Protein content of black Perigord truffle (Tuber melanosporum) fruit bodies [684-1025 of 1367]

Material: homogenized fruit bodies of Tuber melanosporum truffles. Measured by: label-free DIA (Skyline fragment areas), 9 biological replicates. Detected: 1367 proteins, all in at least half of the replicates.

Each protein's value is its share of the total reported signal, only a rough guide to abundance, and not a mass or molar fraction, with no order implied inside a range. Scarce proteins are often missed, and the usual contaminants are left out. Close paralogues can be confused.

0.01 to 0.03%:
Acireductone dioxygenase (ADI1) [A0A317SHW9]; mRNA stability protein (C7212DRAFT_159822) [A0A317T463]; Uncharacterized protein (C7212DRAFT_167557) [A0A317SYJ4]; Clavaminate synthase-like protein (C7212DRAFT_168609) [A0A317SYM4]; NAD-specific glutamate dehydrogenase (C7212DRAFT_174162) [A0A317SSP3]; Aldehyde dehydrogenase (C7212DRAFT_178106) [A0A317SW83]; Transcription factor hoxa13 (C7212DRAFT_178860) [A0A317SSU1]; Meiotic expression up-regulated protein 6 PH domain-containing protein (C7212DRAFT_188431) [A0A317SRJ0]; HMG box domain-containing protein (C7212DRAFT_195102) [A0A317SNW1]; Heterokaryon incompatibility Het-C (C7212DRAFT_195490) [A0A317SNQ0]; Uncharacterized protein (C7212DRAFT_199926) [A0A317SVF6]; WSC-domain-containing protein (C7212DRAFT_200863) [A0A317SLA7]; HMA domain-containing protein (C7212DRAFT_205584) [A0A317SMZ9]; S-adenosyl-L-methionine-dependent methyltransferase (C7212DRAFT_228907) [A0A317SF00]; UTP--glucose-1-phosphate uridylyltransferase (C7212DRAFT_272517) [A0A317SXM7]; Ubiquitin carboxyl-terminal hydrolase (C7212DRAFT_274374) [A0A317T652]; EEF1-gamma domain-containing protein (C7212DRAFT_276193) [A0A317T0U6]; TPR-like protein (C7212DRAFT_279980) [A0A317SQ40]; Cerato-platanin (C7212DRAFT_280312) [A0A317SNN1]; acetyl-CoA C-acetyltransferase (C7212DRAFT_283283) [A0A317SHX7]; Proteasome subunit alpha type (C7212DRAFT_284889) [A0A317SF84]; Mid2 domain-containing protein (C7212DRAFT_289309) [A0A317T3U5]; SEP-domain-containing protein (C7212DRAFT_292074) [A0A317SVQ8]; Folic acid synthesis protein FOL1 (C7212DRAFT_295357) [A0A317ST64]; Dipeptidyl peptidase 3 (C7212DRAFT_296143) [A0A317SRS0]; Tubulin-specific chaperone A (C7212DRAFT_296588) [A0A317SPS1]; Piwi-domain-containing protein (C7212DRAFT_296696) [A0A317SUZ0]; Succinate dehydrogenase [ubiquinone] flavoprotein subunit, mitochondrial (C7212DRAFT_297636) [A0A317SPK3].
Elongation factor 2 (C7212DRAFT_297859) [A0A317SN53]; Calreticulin-domain-containing protein (C7212DRAFT_298633) [A0A317SJ40]; ATP synthase subunit 5, mitochondrial (C7212DRAFT_301209) [A0A317SHP8]; AMP-dependent synthetase/ligase domain-containing protein (C7212DRAFT_301266) [A0A317SH99]; V-type proton ATPase subunit G (C7212DRAFT_304044) [A0A317SXU6]; ATP synthase subunit alpha (C7212DRAFT_304320) [A0A317SXZ8]; NAD(P)-binding protein (C7212DRAFT_305823) [A0A317T1U9]; peptide-methionine (S)-S-oxide reductase (C7212DRAFT_307169) [A0A317T2C5]; Succinate dehydrogenase [ubiquinone] iron-sulfur subunit, mitochondrial (C7212DRAFT_307754) [A0A317SZR8]; Delta-aminolevulinic acid dehydratase (C7212DRAFT_308953) [A0A317SXV4]; Uncharacterized protein (C7212DRAFT_314768) [A0A317STC1]; 4-aminobutyrate aminotransferase (C7212DRAFT_316726) [A0A317SRW7]; HSP20-like chaperone (C7212DRAFT_319110) [A0A317SR99]; Ubiquitin carboxyl-terminal hydrolase (C7212DRAFT_321611) [A0A317SR22]; Uncharacterized protein (C7212DRAFT_330499) [A0A317SIE9]; ADP/ATP translocase (C7212DRAFT_331970) [A0A317SH21]; Rhodanese-like protein (C7212DRAFT_333700) [A0A317SHZ3]; Cell division/GTP binding protein (C7212DRAFT_336195) [A0A317SFT1]; acetylornithine transaminase (C7212DRAFT_337565) [A0A317SCM4]; Pyruvate decarboxylase (C7212DRAFT_338258) [A0A317SB41]; Phosphomannomutase (C7212DRAFT_339004) [A0A317SCG1]; Ribosomal protein 60S (C7212DRAFT_340139) [A0A317SZC0]; Probable endonuclease LCL3 (C7212DRAFT_346802) [A0A317SI37]; Alkaline phosphatase (C7212DRAFT_351109) [A0A317SUY0]; VWFA domain-containing protein (C7212DRAFT_353420) [A0A317SLC8]; Acetyltransferase component of pyruvate dehydrogenase complex (C7212DRAFT_353573) [A0A317SHJ3]; L-lactate dehydrogenase (cytochrome) (C7212DRAFT_353789) [A0A317SJ64]; Flavin-containing monooxygenase 1 (C7212DRAFT_355536) [A0A317SZ98].
allantoicase (C7212DRAFT_357502) [A0A317SQZ9]; alpha-glucosidase (C7212DRAFT_358589) [A0A317SL02]; Enolase C-terminal domain-like protein (C7212DRAFT_358819) [A0A317SLA2]; AAA ATPase (C7212DRAFT_361902) [A0A317SY87]; CYTH domain-containing protein (C7212DRAFT_364509) [A0A317SMW0]; Biogenesis of lysosome-related organelles complex 1 subunit CNL1 (C7212DRAFT_365176) [A0A317SIM3]; Uncharacterized protein (C7212DRAFT_365474) [A0A317SIA3]; NADPH--cytochrome P450 reductase (cprA) [D5G949]; Probable dipeptidyl-aminopeptidase B (DAPB) [D5GM60]; Protein transport protein BOS1 (GSTUAT00000058001) [A0A292Q9M5]; DUF292-domain-containing protein (GSTUAT00000267001) [A0A292Q840]; Peptide hydrolase (GSTUAT00000290001) [A0A292QA38]; Peptidyl-prolyl cis-trans isomerase (GSTUAT00000319001) [A0A292Q755]; UBC core domain-containing protein (GSTUAT00000370001) [A0A292QA95]; NADP-dependent oxidoreductase domain-containing protein (GSTUAT00000478001) [A0A292Q9P2]; Aspartate--tRNA ligase, cytoplasmic (GSTUAT00000490001) [A0A292Q6R8]; Activator of Hsp90 ATPase AHSA1-like N-terminal domain-containing protein (GSTUAT00000559001) [A0A292Q675]; AMP-activated protein kinase glycogen-binding domain-containing protein (GSTUAT00000606001) [A0A292Q6I1]; GMP synthase [glutamine-hydrolyzing] (GSTUAT00001027001) [A0A292Q8D6]; methionine--tRNA ligase (GSTUAT00001036001) [A0A292Q5A3]; Glycosyl transferase family 3 domain-containing protein (GSTUAT00001166001) [A0A292Q6E2]; Receptor L-domain domain-containing protein (GSTUAT00001228001) [A0A292Q7G7]; DUF8035 domain-containing protein (GSTUAT00001267001) [A0A292Q4I5]; Uncharacterized protein (GSTUAT00001369001) [A0A292Q3T6]; Glycylpeptide N-tetradecanoyltransferase (GSTUAT00001487001) [A0A292Q3P8]; Importin N-terminal domain-containing protein (GSTUAT00001605001) [A0A292Q5S2]; Cytochrome b-c1 complex subunit Rieske, mitochondrial (GSTUAT00001620001) [A0A292Q6H6]; E2 ubiquitin-conjugating enzyme (GSTUAT00001688001) [A0A292Q5C4].
ATPase V1 complex subunit H C-terminal domain-containing protein (GSTUAT00001773001) [A0A292Q5L5]; Clathrin heavy chain (GSTUAT00001778001) [A0A292Q566]; Eukaryotic translation initiation factor 2 subunit gamma (GSTUAT00002227001) [A0A292Q1I6]; Peptidase S8/S53 domain-containing protein (GSTUAT00002327001) [A0A292Q423]; Branched-chain-amino-acid aminotransferase (GSTUAT00002411001) [A0A292Q413]; CCT-theta (GSTUAT00002535001) [A0A292Q0F2]; asparagine--tRNA ligase (GSTUAT00002538001) [A0A292Q0G0]; Autophagy-related protein (GSTUAT00002614001) [A0A292Q1S2]; 3-deoxy-7-phosphoheptulonate synthase (GSTUAT00002663001) [A0A292Q070]; 40S ribosomal protein S12 (GSTUAT00003082001) [A0A292PZ16]; Beta-hexosaminidase (GSTUAT00003228001) [A0A292PYG4]; Amine oxidase domain-containing protein (GSTUAT00003328001) [A0A292Q0M8]; carbonic anhydrase (GSTUAT00003435001) [A0A292Q189]; D-isomer specific 2-hydroxyacid dehydrogenase NAD-binding domain-containing protein (GSTUAT00003451001) [A0A292PY40]; 4-aminobutyrate aminotransferase (GSTUAT00003672001) [A0A292PX83]; Structural maintenance of chromosomes protein (GSTUAT00003931001) [A0A292Q022]; RmlD-like substrate binding domain-containing protein (GSTUAT00004110001) [A0A292PZ88]; RPEL repeat protein (GSTUAT00004113001) [A0A292PZ71]; Importin N-terminal domain-containing protein (GSTUAT00004180001) [A0A292PYE0]; NADP-dependent oxidoreductase domain-containing protein (GSTUAT00004212001) [A0A292PZC8]; 3-deoxy-7-phosphoheptulonate synthase (GSTUAT00004229001) [A0A292PXB1]; Mitochondrial outer membrane protein porin (GSTUAT00004322001) [A0A292PWS6]; Fatty acid synthase subunit alpha (GSTUAT00004445001) [A0A292PXS4]; Histone H1 (GSTUAT00004660001) [A0A292PXL3]; 4-hydroxyphenylpyruvate dioxygenase (GSTUAT00004684001) [A0A292PXV1]; Ribosomal eL28/Mak16 domain-containing protein (GSTUAT00004716001) [A0A292PXQ7]; threonine synthase (GSTUAT00005121001) [A0A292PW37]; Carboxypeptidase (GSTUAT00005237001) [A0A292PV08].
Coatomer subunit beta' (GSTUAT00005251001) [A0A292PV90]; Phenylalanine--tRNA ligase alpha subunit (GSTUAT00005268001) [A0A292PSP3]; NAD-dependent epimerase/dehydratase domain-containing protein (GSTUAT00005281001) [A0A292PVB8]; GOLD domain-containing protein (GSTUAT00005322001) [A0A292PVB2]; Mannose-1-phosphate guanyltransferase (GSTUAT00005370001) [A0A292PSK3]; FAS1 domain-containing protein (GSTUAT00005535001) [A0A292PV38]; T-complex protein 1 subunit alpha (GSTUAT00005639001) [A0A292PRU0]; J domain-containing protein (GSTUAT00005731001) [A0A292PST2]; Survival factor 1 (GSTUAT00005804001) [A0A292PTJ7]; NodB homology domain-containing protein (GSTUAT00005897001) [A0A292PU31]; ATP-dependent 6-phosphofructokinase (GSTUAT00005935001) [A0A292PTH6]; 3-hydroxyisobutyryl-CoA hydrolase (GSTUAT00006163001) [A0A292PTD5]; peptidylprolyl isomerase (GSTUAT00006294001) [A0A292PPU4]; 60S ribosomal protein L8 (GSTUAT00006300001) [A0A292PSA9]; Alpha-aminoadipate reductase (GSTUAT00006314001) [A0A292PPW3]; Protein-serine/threonine kinase (GSTUAT00006344001) [A0A292PSU8]; CobW C-terminal domain-containing protein (GSTUAT00006395001) [A0A292PPF3]; 5'-deoxynucleotidase (GSTUAT00006403001) [A0A292PST1]; Uncharacterized protein (GSTUAT00006434001) [A0A292PQT0]; Complex III subunit 7 (GSTUAT00006494001) [A0A292PNZ5]; NTF2 domain-containing protein (GSTUAT00006651001) [A0A292PR92]; NodB homology domain-containing protein (GSTUAT00006699001) [A0A292PNU1]; Isoleucine--tRNA ligase, cytoplasmic (GSTUAT00006766001) [A0A292PRA7]; Coatomer subunit beta (GSTUAT00006837001) [A0A292PRN0]; RNA helicase (GSTUAT00006869001) [A0A292PMZ8]; CRAL-TRIO domain-containing protein (GSTUAT00006902001) [A0A292PMX8]; Uncharacterized protein (GSTUAT00007184001) [A0A292PQG1]; Pyrroloquinoline quinone-dependent pyranose dehydrogenase beta-propeller domain-containing protein (GSTUAT00007215001) [A0A292PQH2].
Translocase of outer membrane 40 kDa subunit (GSTUAT00007266001) [A0A292PPB6]; GST C-terminal domain-containing protein (GSTUAT00007373001) [A0A292PPX1]; Histidine--tRNA ligase, mitochondrial (GSTUAT00007377001) [A0A292PN55]; Phosphoribosylaminoimidazole carboxylase (GSTUAT00007470001) [A0A292PPP9]; Cytochrome b5 heme-binding domain-containing protein (GSTUAT00007550001) [A0A292PPE2]; PH domain-containing protein (GSTUAT00007600001) [A0A292PL72]; Ketoreductase domain-containing protein (GSTUAT00007653001) [A0A292PL43]; Lysophospholipase (GSTUAT00007662001) [A0A292PNT1]; Homoserine dehydrogenase (GSTUAT00007825001) [A0A292PMR8]; CCHC-type domain-containing protein (GSTUAT00008003001) [A0A292PK45]; UBX domain-containing protein (GSTUAT00008099001) [A0A292PMW3]; 40S ribosomal protein S6 (GSTUAT00008180001) [A0A292PJE4]; Proteasome subunit beta (GSTUAT00008237001) [A0A292PKM5]; Peptidase M16 N-terminal domain-containing protein (GSTUAT00008313001) [A0A292PM86]; Actin-related protein 2/3 complex subunit (GSTUAT00008335001) [A0A292PM68]; Heme peroxidase (GSTUAT00008360001) [A0A292PL97]; Chitin-binding type-4 domain-containing protein (GSTUAT00008381001) [A0A292PIY8]; PCI domain-containing protein (GSTUAT00008677001) [A0A292PKK7]; KARI N-terminal Rossmann domain-containing protein (GSTUAT00008808001) [A0A292PKT0]; Ribosomal protein L15 (GSTUAT00008823001) [A0A292PKG9]; 116 kDa U5 small nuclear ribonucleoprotein component (GSTUAT00008830001) [A0A292PKQ1]; Calnexin (GSTUAT00009144001) [A0A292PJV9]; (Perigord truffle) hypothetical protein (GSTUM_00000014001) [D5G4M6]; Phenylalanine--tRNA ligase beta subunit (GSTUM_00000015001) [D5G4M7]; (Perigord truffle) hypothetical protein (GSTUM_00000027001) [D5G4N6]; Adenylosuccinate lyase (GSTUM_00000346001) [D5G579]; Carbamoyl phosphate synthase arginine-specific large chain, mitochondrial (GSTUM_00000853001) [D5GCX5]; (Perigord truffle) hypothetical protein (GSTUM_00000912001) [D5GD24].
(Perigord truffle) hypothetical protein (GSTUM_00001032001) [D5GDI2]; Cytochrome c (GSTUM_00001154001) [D5GDZ9]; D-lactate dehydratase (GSTUM_00001215001) [D5GEA0]; (Perigord truffle) hypothetical protein (GSTUM_00001473001) [D5G5T7]; (Perigord truffle) hypothetical protein (GSTUM_00001651001) [D5G683]; (Perigord truffle) hypothetical protein (GSTUM_00002459001) [D5G7G9]; (Perigord truffle) hypothetical protein (GSTUM_00002532001) [D5G7E8]; (Perigord truffle) hypothetical protein (GSTUM_00002790001) [D5G833]; Ubiquitin carboxyl-terminal hydrolase (GSTUM_00002995001) [D5G8L0]; (Perigord truffle) hypothetical protein (GSTUM_00003022001) [D5G8M7]; glycine--tRNA ligase (GSTUM_00003052001) [D5G8S7]; Arginase (GSTUM_00003192001) [D5G983]; (Perigord truffle) hypothetical protein (GSTUM_00003290001) [D5G9F6]; Ornithine carbamoyltransferase, mitochondrial (GSTUM_00003888001) [D5G402]; (Perigord truffle) hypothetical protein (GSTUM_00003896001) [D5G408]; (Perigord truffle) hypothetical protein (GSTUM_00004009001) [D5G494]; Glutathione hydrolase (GSTUM_00004188001) [D5G4K0]; (Perigord truffle) hypothetical protein (GSTUM_00004295001) [D5G5E4]; (Perigord truffle) hypothetical protein (GSTUM_00004355001) [D5G5I7]; Uricase (GSTUM_00004503001) [D5G6J2]; Mitochondrial import inner membrane translocase subunit (GSTUM_00005187001) [D5GA91]; serine--tRNA ligase (GSTUM_00005319001) [D5GAV0]; (Perigord truffle) hypothetical protein (GSTUM_00005358001) [D5GAY4]; (Perigord truffle) hypothetical protein (GSTUM_00005537001) [D5GBR4]; Carnitine O-acetyltransferase, mitochondrial (GSTUM_00005870001) [D5GCF8]; Nuclear movement protein nudC (GSTUM_00006053001) [D5GD60]; 5'-deoxynucleotidase (GSTUM_00006427001) [D5GE86]; (Perigord truffle) hypothetical protein (GSTUM_00006611001) [D5GEW2].
(Perigord truffle) hypothetical protein (GSTUM_00006867001) [D5GFF3]; (Perigord truffle) hypothetical protein (GSTUM_00007211001) [D5GG61]; (Perigord truffle) hypothetical protein (GSTUM_00007651001) [D5GH13]; (Perigord truffle) hypothetical protein (GSTUM_00007655001) [D5GH16]; (Perigord truffle) hypothetical protein (GSTUM_00007713001) [D5GH99]; (Perigord truffle) hypothetical protein (GSTUM_00007732001) [D5GHB3]; (Perigord truffle) hypothetical protein (GSTUM_00007777001) [D5GH72]; protein disulfide-isomerase (GSTUM_00007956001) [D5GHK2]; Probable Xaa-Pro aminopeptidase GSTUM_00008071001 (GSTUM_00008071001) [D5GHP2]; Peptidyl-prolyl cis-trans isomerase (GSTUM_00008657001) [D5GIS8]; (Perigord truffle) hypothetical protein (GSTUM_00008666001) [D5GIT4]; CCT-beta (GSTUM_00009564001) [D5GKH7]; (Perigord truffle) hypothetical protein (GSTUM_00009853001) [D5GKZ8]; (Perigord truffle) hypothetical protein (GSTUM_00010048001) [D5GL76]; (Perigord truffle) hypothetical protein (GSTUM_00010090001) [D5GLA1]; Calmodulin (GSTUM_00010275001) [D5GLM8]; (Perigord truffle) hypothetical protein (GSTUM_00010416001) [D5GLU1]; (Perigord truffle) hypothetical protein (GSTUM_00010629001) [D5GMA9]; Chorismate synthase (GSTUM_00010690001) [D5GMG1]; (Perigord truffle) hypothetical protein (GSTUM_00011000001) [D5GN05]; Obg-like ATPase 1 (GSTUM_00011432001) [D5GNQ9]; (Perigord truffle) hypothetical protein (GSTUM_00011480001) [D5GNU1]; Eukaryotic translation initiation factor 3 subunit C (NIP1) [A0A292PWS2]; Lon protease homolog, mitochondrial (PIM1) [A0A317SG10]; Eukaryotic translation initiation factor 3 subunit I (TIF34) [A0A292PTH3].

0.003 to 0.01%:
beta-glucosidase (C7212DRAFT_161111) [A0A317T1U0]; Methylenetetrahydrofolate reduct (C7212DRAFT_209253) [A0A317SMI0]; Enolase (C7212DRAFT_211922) [A0A317SIP6]; glycine--tRNA ligase (C7212DRAFT_226773) [A0A317SFF7]; Pentafunctional AROM polypeptide (C7212DRAFT_272627) [A0A317SXM3]; Cytidine deaminase (C7212DRAFT_272853) [A0A317SXW3]; 60S acidic ribosomal protein P0 (C7212DRAFT_273099) [A0A317SZA7]; Subtilisin-like protein (C7212DRAFT_273389) [A0A317T2V8]; Di-copper centre-containing protein (C7212DRAFT_274667) [A0A317T1J3]; NHL repeat-containing protein (C7212DRAFT_274938) [A0A317T5G7]; Carboxypeptidase (C7212DRAFT_287949) [A0A317SD13]; alcohol dehydrogenase (C7212DRAFT_299570) [A0A317SJJ4]; GroES-like protein (C7212DRAFT_300039) [A0A317SJ19]; Ribosomal protein L24 (C7212DRAFT_305318) [A0A317T230]; FAD/NAD(P)-binding domain-containing protein (C7212DRAFT_314029) [A0A317STR1]; Chaperone/heat shock protein Hsp12 (C7212DRAFT_315651) [A0A317SVE3]; pyridoxal 5'-phosphate synthase (glutamine hydrolyzing) (C7212DRAFT_316603) [A0A317SUS3]; Ribosomal protein (C7212DRAFT_319777) [A0A317SPZ2]; 60S ribosomal protein L7 (C7212DRAFT_320953) [A0A317SRE3]; S-adenosyl-L-methionine-dependent methyltransferase (C7212DRAFT_321419) [A0A317SNY5]; Inhibitor I9 domain-containing protein (C7212DRAFT_326297) [A0A317SPN1]; Glucose-6-phosphate isomerase (C7212DRAFT_329003) [A0A317SIR9]; Glyceraldehyde-3-phosphate dehydrogenase (C7212DRAFT_329617) [A0A317SHV0]; 5'-deoxynucleotidase (C7212DRAFT_330129) [A0A317SK95]; ATP phosphoribosyltransferase (C7212DRAFT_332265) [A0A317SFR5]; ATP-dependent molecular chaperone HSC82 (C7212DRAFT_334453) [A0A317SHC1].
Redoxin (C7212DRAFT_335278) [A0A317SED8]; Peptidyl-prolyl cis-trans isomerase (C7212DRAFT_336925) [A0A317SEI9]; Calcofluor white hypersensitive protein (C7212DRAFT_338601) [A0A317SDE0]; Ubiquitin carboxyl-terminal hydrolase (C7212DRAFT_338994) [A0A317SCH3]; GPI-anchored cell wall organization protein Ecm33 (C7212DRAFT_341515) [A0A317SWT6]; Heat shock protein 70 (C7212DRAFT_346532) [A0A317SK45]; Ribosomal protein L18/L5 (C7212DRAFT_346579) [A0A317SHE5]; Translationally-controlled tumor protein homolog (C7212DRAFT_349615) [A0A317T0B8]; NTF2-domain-containing protein (C7212DRAFT_352732) [A0A317SLR4]; Aminopeptidase (C7212DRAFT_358712) [A0A317SKA6]; Nicotinamide N-methyltransferase (C7212DRAFT_358812) [A0A317SMN9]; NAD(P)-binding protein (C7212DRAFT_359203) [A0A317SID0]; Bicupin, oxalate decarboxylase/oxidase (C7212DRAFT_359369) [A0A317SGU1]; RPEL repeat protein (C7212DRAFT_360242) [A0A317SFP9]; T6SS Phospholipase effector Tle1-like catalytic domain-containing protein (C7212DRAFT_367289) [A0A317SHY5]; Phosphoribosylaminoimidazole-succinocarboxamide synthase (GSTUAT00000115001) [A0A292QA47]; FAD-binding PCMH-type domain-containing protein (GSTUAT00000593001) [A0A292Q6C5]; ArsA/GET3 Anion-transporting ATPase-like domain-containing protein (GSTUAT00000613001) [A0A292Q6E1]; Probable 26S proteasome regulatory subunit p27 (GSTUAT00000769001) [A0A292Q5Y0]; Uncharacterized protein (GSTUAT00000913001) [A0A292Q5J4]; Leukotriene A(4) hydrolase (GSTUAT00000920001) [A0A292Q5F8]; Mago nashi protein (GSTUAT00001113001) [A0A292Q7A9]; Ubiquitin 3 binding protein But2 C-terminal domain-containing protein (GSTUAT00001699001) [A0A292Q301]; glutamate--tRNA ligase (GSTUAT00001724001) [A0A292Q646]; V-type proton ATPase subunit a (GSTUAT00001759001) [A0A292Q2L7]; PCI domain-containing protein (GSTUAT00001774001) [A0A292Q3L9].
Uncharacterized protein (GSTUAT00001862001) [A0A292Q2R5]; Dienelactone hydrolase domain-containing protein (GSTUAT00002046001) [A0A292Q4E7]; Presequence protease, mitochondrial (GSTUAT00002116001) [A0A292Q466]; Proteasome subunit beta (GSTUAT00002151001) [A0A292Q503]; Uncharacterized protein (GSTUAT00002277001) [A0A292Q3U8]; Mitochondrial thiamine pyrophosphate carrier 1 (GSTUAT00002326001) [A0A292Q4P0]; t-SNARE coiled-coil homology domain-containing protein (GSTUAT00002391001) [A0A292Q3Z3]; Methyltransferase type 11 domain-containing protein (GSTUAT00002691001) [A0A292Q1E9]; Aminotransferase class I/classII large domain-containing protein (GSTUAT00002727001) [A0A292Q307]; Threonine--tRNA ligase, cytoplasmic (GSTUAT00002813001) [A0A292Q325]; Ribosome maturation protein SDO1/SBDS N-terminal domain-containing protein (GSTUAT00003855001) [A0A292Q084]; NADH-quinone oxidoreductase subunit D domain-containing protein (GSTUAT00004090001) [A0A292PZC1]; Proteasome activator subunit 4 (GSTUAT00004105001) [A0A292PYZ5]; 3-hydroxybutyryl-CoA dehydrogenase (GSTUAT00004183001) [A0A292PYM5]; ACT domain-containing protein (GSTUAT00004339001) [A0A292PXS6]; Vesicular-fusion protein SEC17 (GSTUAT00004425001) [A0A292PY98]; Fatty acid synthase subunit beta (GSTUAT00004446001) [A0A292PV53]; ATP-grasp domain-containing protein (GSTUAT00005091001) [A0A292PW09]; PWI domain-containing protein (GSTUAT00005110001) [A0A292PWL9]; Septin-type G domain-containing protein (GSTUAT00005314001) [A0A292PVR2]; Cytidine deaminase (GSTUAT00005416001) [A0A292PSJ2]; S-adenosyl-L-methionine-dependent methyltransferase (GSTUAT00005570001) [A0A292PV00]; Uncharacterized protein (GSTUAT00005693001) [A0A292PRI3]; Nuclear protein localization protein 4 (GSTUAT00005725001) [A0A292PU51]; Uncharacterized protein (GSTUAT00005902001) [A0A292PQR1]; Sphingolipid long chain base-responsive protein PIL1 (GSTUAT00006086001) [A0A292PQI5].
Dihydroxyacetone kinase (GSTUAT00006159001) [A0A292PQ94]; Eukaryotic translation initiation factor 3 subunit K (GSTUAT00006233001) [A0A292PQ77]; Endonuclease/exonuclease/phosphatase domain-containing protein (GSTUAT00006524001) [A0A292PP22]; FAD-binding PCMH-type domain-containing protein (GSTUAT00006698001) [A0A292PRX0]; serine--tRNA ligase (GSTUAT00006756001) [A0A292PR98]; Proteasome alpha-type subunits domain-containing protein (GSTUAT00006820001) [A0A292PNK7]; Tubulin alpha chain (GSTUAT00007257001) [A0A292PLQ5]; Pirin N-terminal domain-containing protein (GSTUAT00007275001) [A0A292PQ74]; DNA replication licensing factor MCM5 (GSTUAT00007462001) [A0A292PLA3]; Glycogen [starch] synthase (GSTUAT00007469001) [A0A292PLQ0]; Uncharacterized protein (GSTUAT00007585001) [A0A292PL01]; Pre-mRNA-splicing factor RSE1 (GSTUAT00007620001) [A0A292PL88]; Thioredoxin domain-containing protein (GSTUAT00007657001) [A0A292PP51]; P-loop containing nucleoside triphosphate hydrolase protein (GSTUAT00008024001) [A0A292PMR0]; Uncharacterized protein (GSTUAT00008080001) [A0A292PMW9]; fructose-2,6-bisphosphate 2-phosphatase (GSTUAT00008172001) [A0A292PKW2]; acetyl-CoA C-acetyltransferase (GSTUAT00009094001) [A0A292PJE8]; Tryptophan synthase (GSTUAT00009147001) [A0A292PJX6]; (Perigord truffle) hypothetical protein (GSTUM_00001620001) [D5G5Y0]; (Perigord truffle) hypothetical protein (GSTUM_00002097001) [D5G6L6]; (Perigord truffle) hypothetical protein (GSTUM_00002556001) [D5G7D2]; (Perigord truffle) hypothetical protein (GSTUM_00004707001) [D5G7S7]; (Perigord truffle) hypothetical protein (GSTUM_00005050001) [D5G9S4]; (Perigord truffle) hypothetical protein (GSTUM_00006000001) [D5GCS7]; argininosuccinate lyase (GSTUM_00006295001) [D5GDV6]; Inosine-5'-monophosphate dehydrogenase (GSTUM_00007206001) [D5GG57].
glucan endo-1,3-beta-D-glucosidase (GSTUM_00008143001) [D5GHW1]; (Perigord truffle) hypothetical protein (GSTUM_00008144001) [D5GHW2]; (Perigord truffle) hypothetical protein (GSTUM_00008214001) [D5GI02]; (Perigord truffle) hypothetical protein (GSTUM_00009476001) [D5GKC6]; (Perigord truffle) hypothetical protein (GSTUM_00009734001) [D5GKR8]; Phosphate transporter (GSTUM_00010398001) [D5GLS7]; (Perigord truffle) hypothetical protein (GSTUM_00010403001) [D5GLS9]; (Perigord truffle) hypothetical protein (GSTUM_00010901001) [D5GMR8]; (Perigord truffle) hypothetical protein (GSTUM_00011059001) [D5GN26]; (Perigord truffle) hypothetical protein (GSTUM_00011068001) [D5GN34]; (Perigord truffle) hypothetical protein (GSTUM_00011077001) [D5GN41]; (Perigord truffle) hypothetical protein (GSTUM_00011207001) [D5GNB3]; (Perigord truffle) hypothetical protein (GSTUM_00011417001) [D5GNP7]; (Perigord truffle) hypothetical protein (GSTUM_00011598001) [D5GNZ6]; (Perigord truffle) hypothetical protein (GSTUM_00012008001) [D5GPS5]; Eukaryotic translation initiation factor 3 subunit J (HCR1) [A0A317SFU6]; Eukaryotic translation initiation factor 3 subunit A (TIF32) [D5GPY7].